== RPL30 (Large ribosomal subunit protein eL30) in Bos taurus [Q3T0D5] ==

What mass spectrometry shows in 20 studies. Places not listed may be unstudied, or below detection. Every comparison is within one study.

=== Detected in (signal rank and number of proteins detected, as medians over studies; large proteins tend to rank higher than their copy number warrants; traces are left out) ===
* myoblasts [no. 68 of 4800 (1 study)]
* granulosa cells [no. 240 of 4100 (1 study)]
* peripheral blood lymphocytes [no. 210 of 1900 (1 study)]
* MDBK cells [no. 340 of 3100 (1 study)]
* submandibular gland [no. 360 of 3100 (1 study)]
* MDBK cells (Bos taurus with Caprine alphaherpesvirus 1) [no. 380 of 3100 (1 study)]
* anterior pituitary [no. 510 of 3800 (1 study)]
* corpus luteum [no. 360 of 1700 (1 study)]
* cumulus cells [no. 470 of 2100 (1 study)]
* blastocyst [no. 530 of 2200 (2 studies, 360 to 700)]
* rumen epithelium [no. 800 of 3000 (1 study)]
* endometrial epithelial cells [no. 620 of 1700 (1 study)]
* testis [no. 1400 of 4400 (1 study)]
* arcuate nucleus [no. 1800 of 4300 (1 study)]
* kidney [no. 2200 of 5200 (1 study)]

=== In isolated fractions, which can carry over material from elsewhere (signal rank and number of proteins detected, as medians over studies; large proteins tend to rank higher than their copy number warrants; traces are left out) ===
* endometrium, decellularized extracellular matrix [no. 210 of 1900 (1 study)]
* oviduct, decellularized extracellular matrix [no. 300 of 2500 (1 study)]
* uterine fluid, extracellular vesicles [no. 260 of 1600 (2 studies, 200 to 310)]
* ovarian medulla, decellularized extracellular matrix [no. 300 of 2200 (1 study)]
* ovarian cortex, decellularized extracellular matrix [no. 290 of 1900 (1 study)]
* heart, mitochondria [no. 600 of 3500 (1 study)]

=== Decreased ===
* pregnancy month >7 vs month 1-2 [corpus luteum of German Fleckvieh dairy cows]: 1.9× (n=8)

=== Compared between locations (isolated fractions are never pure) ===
* outer cortex region 1 vs outer cortex region 2 [insoluble fraction of lens cortex fiber cells from bovine lenses]: 3.4× higher (n=4)